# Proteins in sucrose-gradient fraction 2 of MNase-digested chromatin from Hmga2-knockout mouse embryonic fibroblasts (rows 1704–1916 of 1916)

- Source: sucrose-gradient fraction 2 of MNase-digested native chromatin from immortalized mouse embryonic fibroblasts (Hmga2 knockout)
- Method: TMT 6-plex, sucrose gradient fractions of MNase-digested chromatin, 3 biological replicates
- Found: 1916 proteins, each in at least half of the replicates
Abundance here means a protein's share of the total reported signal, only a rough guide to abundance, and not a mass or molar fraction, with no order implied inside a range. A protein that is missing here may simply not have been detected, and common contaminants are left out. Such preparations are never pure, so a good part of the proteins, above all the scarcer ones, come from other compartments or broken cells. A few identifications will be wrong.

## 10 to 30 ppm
- Cytosolic acyl coenzyme A thioester hydrolase (Acot7)
- Double-stranded RNA-specific editase 1 (Adarb1)
- Cyclic AMP-dependent transcription factor ATF-1 (Atf1)
- Bridge-like lipid transfer protein family member 3B (Bltp3b)
- Fanconi anemia group J protein homolog (Brip1)
- Calpain-6 (Capn6)
- Core-binding factor subunit beta (Cbfb)
- Charged multivesicular body protein 2a (Chmp2a)
- Putative lipid scramblase CLPTM1 (Clptm1)
- Cap-specific mRNA (nucleoside-2'-O-)-methyltransferase 1 (Cmtr1)
- Collagen alpha-2(IV) chain (Col4a2)
- Collagen alpha-2(VI) chain (Col6a2)
- Coatomer subunit epsilon (Cope)
- Src substrate cortactin (Cttn)
- Pre-mRNA-splicing factor CWC22 homolog (Cwc22)
- Drebrin (Dbn1)
- DnaJ homolog subfamily C member 3 (Dnajc3)
- Aspartyl aminopeptidase (Dnpep)
- Enoyl-CoA delta isomerase 1, mitochondrial (Eci1)
- Selenocysteine-specific elongation factor (Eefsec)
- Elongin-B (Elob)
- F-box only protein 11 (Fbxo11)
- F-box/WD repeat-containing protein 11 (Fbxw11)
- Fermitin family homolog 2 (Fermt2)
- Growth arrest-specific protein 7 (Gas7)
- Guanine nucleotide-binding protein subunit alpha-13 (Gna13)
- Golgin subfamily A member 5 (Golga5)
- Protein GPR107 (Gpr107)
- Huntingtin-interacting protein K (Hypk)
- Integrator complex subunit 12 (Ints12)
- Probable E3 ubiquitin-protein ligase IRF2BPL (Irf2bpl)
- Immunity-related GTPase family M protein 1 (Irgm1)
- Jupiter microtubule associated homolog 2 (Jpt2)
- Histone-lysine N-methyltransferase 2B (Kmt2b)
- Laminin subunit gamma-1 (Lamc1)
- Cytosol aminopeptidase (Lap3)
- Ribosomal biogenesis protein LAS1L (Las1l)
- Protein LLP homolog (Llph)
- U6 snRNA-associated Sm-like protein LSm6 (Lsm6)
- E3 ubiquitin-protein transferase MAEA (Maea)
- Transcription factor MafG (Mafg/Mafk/Maff)
- Mitogen-activated protein kinase kinase kinase kinase 5 (Map4k5)
- Mitogen-activated protein kinase 1 (Mapk1)
- Muscleblind-like protein 2 (Mbnl2)
- Midasin (Mdn1)
- Large ribosomal subunit protein bL12m (Mrpl12)
- Large ribosomal subunit protein mL46 (Mrpl46)
- RNA cytidine acetyltransferase (Nat10)
- Nicastrin (Ncstn)
- Nucleolar complex protein 3 homolog (Noc3l)
- Nucleolar protein 6 (Nol6)
- Death domain-containing membrane protein NRADD (Nradd)
- Nuclear respiratory factor 1 (Nrf1)
- 5'-nucleotidase domain containing 2 (Nt5dc2)
- Nucleoporin NUP35 (Nup35)
- Phosphofurin acidic cluster sorting protein 1 (Pacs1)
- Protein PBDC1 (Pbdc1)
- E3 SUMO-protein ligase PIAS4 (Pias4)
- DNA-directed RNA polymerase III subunit RPC7 (Polr3g)
- Phostensin (Ppp1r18)
- Peroxiredoxin-2 (Prdx2)
- Ras-related protein Rab-35 (Rab35)
- Ras-responsive element-binding protein 1 (Rreb1)
- Arginine/serine-rich coiled-coil protein 2 (Rsrc2)
- Reticulon-3 (Rtn3)
- Serine--tRNA ligase, cytoplasmic (Sars1)
- Sideroflexin-3 (Sfxn3)
- Leucine-rich repeat protein SHOC-2 (Shoc2)
- Equilibrative nucleoside transporter 1 (Slc29a1)
- Nonsense-mediated mRNA decay factor SMG8 (Smg8)
- Serine/arginine-rich splicing factor 4 (Srsf4)
- Single-stranded DNA-binding protein, mitochondrial (Ssbp1)
- Syntaxin-7 (Stx7)
- Syntaxin-binding protein 3 (Stxbp3)
- Small ubiquitin-related modifier 2 (Sumo2/Sumo3)
- Transcription elongation factor SPT5 (Supt5h)
- Serine/threonine-protein kinase tousled-like 1 (Tlk1)
- Protein O-mannosyl-transferase TMTC3 (Tmtc3)
- Torsin-1A-interacting protein 2 (Tor1aip2)
- Ubiquitin-conjugating enzyme E2 G2 (Ube2g2)
- Ubiquitin-conjugating enzyme E2 N (Ube2n)
- Cytochrome b-c1 complex subunit 8 (Uqcrq)
- 5'-3' exoribonuclease 1 (Xrn1)
- YTH domain-containing family protein 3 (Ythdf3)
- 14-3-3 protein eta (Ywhah)
- 14-3-3 protein theta (Ywhaq)
- Transcriptional regulator Kaiso (Zbtb33)
- Zinc finger CCCH-type antiviral protein 1 (Zc3hav1)
- Zinc finger MYM-type protein 3 (Zmym3)

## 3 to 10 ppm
- Adipocyte enhancer-binding protein 1 (Aebp1)
- V-type proton ATPase 16 kDa proteolipid subunit c (Atp6v0c)
- Bromodomain adjacent to zinc finger domain protein 2A (Baz2a)
- CCN family member 1 (Ccn1)
- Cyclin-dependent kinase 12 (Cdk12)
- CDK5 regulatory subunit-associated protein 2 (Cdk5rap2)
- MICOS complex subunit Mic19 (Chchd3)
- Cold-inducible RNA-binding protein (Cirbp)
- Calponin-3 (Cnn3)
- Coatomer subunit gamma-1 (Copg1)
- Cytochrome b5 (Cyb5a)
- Small ribosomal subunit protein mS29 (Dap3)
- ATP-dependent RNA helicase DDX19A (Ddx19a)
- Pre-mRNA-splicing factor ATP-dependent RNA helicase PRP16 (Dhx38)
- Elongin-A (Eloa)
- ER membrane protein complex subunit 1 (Emc1)
- Echinoderm microtubule-associated protein-like 3 (Eml3)
- Erlin-1 (Erlin1)
- Exocyst complex component 6B (Exoc6b)
- Glutaminase kidney isoform, mitochondrial (Gls)
- Golgi phosphoprotein 3 (Golph3)
- Glycogen synthase kinase-3 beta (Gsk3b)
- General transcription factor IIH subunit 4 (Gtf2h4)
- H-2 class I histocompatibility antigen, D-B alpha chain (H2-D1/H2-L)
- Holocytochrome c-type synthase (Hccs)
- Hexokinase-2 (Hk2)
- SWI/SNF-related matrix-associated actin-dependent regulator of chromatin subfamily E member 1-related (Hmg20b)
- Hypoxia up-regulated protein 1 (Hyou1)
- Isocitrate dehydrogenase [NAD] subunit alpha, mitochondrial (Idh3a)
- Integrator complex subunit 10 (Ints10)
- Tyrosine-protein kinase JAK1 (Jak1)
- Alpha-ketoglutarate dehydrogenase component 4 (Kgd4)
- Kinesin-like protein KIF2C (Kif2c)
- Histone-lysine N-methyltransferase 2A (Kmt2a)
- Laminin subunit alpha-5 (Lama5)
- Ragulator complex protein LAMTOR2 (Lamtor2)
- Protein lin-7 homolog C (Lin7c)
- G-protein coupled receptor-associated protein LMBRD2 (Lmbrd2)
- Leucine-rich repeat-containing protein 40 (Lrrc40)
- U6 snRNA-associated Sm-like protein LSm3 (Lsm3)
- Lanosterol synthase (Lss)
- Protein max (Max)
- Calcium uniporter protein, mitochondrial (Mcu)
- Mediator of RNA polymerase II transcription subunit 7 (Med7)
- MAX gene-associated protein (Mga)
- Large ribosomal subunit protein uL4m (Mrpl4)
- Small ribosomal subunit protein uS9m (Mrps9)
- Mitochondrial transcription rescue factor 1 (Mtres1)
- Neutral cholesterol ester hydrolase 1 (Nceh1)
- Nuclear transcription factor Y subunit gamma (Nfyc)
- BOS complex subunit NOMO1 (Nomo1)
- Neuroplastin (Nptn)
- COUP transcription factor 2 (Nr2f2/Nr2f1)
- Tudor-interacting repair regulator protein (Nudt16l1)
- Nuclear valosin-containing protein-like (Nvl)
- Dynamin-like GTPase OPA1, mitochondrial (Opa1)
- Protein kinase C and casein kinase II substrate protein 3 (Pacsin3)
- PALM2-AKAP2 fusion protein (Pakap)
- PAX-interacting protein 1 (Paxip1)
- Pre-B-cell leukemia transcription factor 3 (Pbx3/Pbx1)
- Programmed cell death protein 6 (Pdcd6)
- DNA-directed RNA polymerases I, II, and III subunit RPABC2 (Polr2f)
- Liprin-beta-1 (Ppfibp1)
- Proline/serine-rich coiled-coil protein 1 (Psrc1)
- Tyrosine-protein phosphatase non-receptor type 11 (Ptpn11)
- PWWP domain-containing protein 2A (Pwwp2a)
- Probable RNA-binding protein 19 (Rbm19)
- Receptor expression-enhancing protein 3 (Reep3)
- RNA exonuclease 4 (Rexo4)
- Replication factor C subunit 1 (Rfc1)
- Round spermatid basic protein 1-like (Rsbn1l)
- SAC3 domain-containing protein 1 (Sac3d1)
- Histone deacetylase complex subunit SAP30L (Sap30l)
- DNA-binding protein SATB2 (Satb2)
- Signal peptidase complex catalytic subunit SEC11A (Sec11a)
- SEC24 homolog C, COPII coat complex component (Sec24c)
- Selenide, water dikinase 1 (Sephs1)
- Histone-lysine N-methyltransferase SETD2 (Setd2)
- Pre-mRNA-splicing factor SLU7 (Slu7)
- Synaptosomal-associated protein 23 (Snap23)
- Vinexin (Sorbs3)
- Pre-mRNA-splicing factor SYF2 (Syf2)
- Protein TASOR (Tasor)
- Transcription factor 12 (Tcf12/Tcf4)
- Telomeric repeat-binding factor 1 (Terf1)
- Telomeric repeat-binding factor 2-interacting protein 1 (Terf2ip)
- Testis-expressed protein 10 (Tex10)
- Transcription factor Dp-1 (Tfdp1)
- Mitochondrial import inner membrane translocase subunit TIM50 (Timm50)
- Tenascin (Tnc)
- DNA topoisomerase 3-beta-1 (Top3b)
- Triple functional domain protein (Trio)
- tRNA (uracil-5-)-methyltransferase homolog A (Trmt2a)
- Something about silencing protein 10 (Utp3)
- Vesicle-associated membrane protein 7 (Vamp7)
- Vascular endothelial zinc finger 1 (Vezf1)
- Vacuolar protein sorting-associated protein 37B (Vps37b)
- WW domain-containing adapter protein with coiled-coil (Wac)
- ATPase WRNIP1 (Wrnip1)
- WW domain-containing transcription regulator protein 1 (Wwtr1)
- Xaa-Pro aminopeptidase 3 (Xpnpep3)
- Tyrosine-protein kinase Yes (Yes1)
- Uncharacterized protein (Zfp871)
- Zinc finger autosomal protein (Zfx)
- Zinc finger matrin-type protein 2 (Zmat2)
- Zinc finger protein 143 (Znf143)
- Zinc finger protein 512 (Znf512)
- E3 ubiquitin-protein ligase ZNF598 (Znf598)
- Zinc finger protein 865 (Znf865)
- Zinc finger ZZ-type and EF-hand domain-containing protein 1 (Zzef1)

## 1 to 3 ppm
- Cyclin-dependent kinase 13 (Cdk13)
- Metal transporter CNNM4 (Cnnm4/Cnnm3)
- CST complex subunit CTC1 (Ctc1)
- Cysteine-rich protein 2-binding protein (Kat14)
- KH homology domain-containing protein 4 (Khdc4)
- Microtubule-associated protein RP/EB family member 2 (Mapre2)
- Mediator of RNA polymerase II transcription subunit 11 (Med11)
- Serine/threonine-protein kinase mTOR (Mtor)
- NADH dehydrogenase [ubiquinone] 1 alpha subcomplex subunit 10, mitochondrial (Ndufa10)
- RAD50-interacting protein 1 (Rint1)
- Syntaxin-5 (Stx5)
- E3 ubiquitin-protein ligase UBR5 (Ubr5)
- WASH complex subunit 2 (Washc2)

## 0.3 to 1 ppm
- Pericentriolar material 1 protein (Pcm1)